Arp2/3 complex 34 kDa subunit (APZ42_012710), Daphnia magna

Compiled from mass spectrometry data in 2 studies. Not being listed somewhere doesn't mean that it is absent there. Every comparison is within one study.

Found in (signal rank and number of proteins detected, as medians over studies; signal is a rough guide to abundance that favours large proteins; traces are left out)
* gut	rank 290 of 5000 (1 study)
* whole body	rank 780 of 4400 (1 study)
* whole organism	rank 1300 of 2300 (1 study)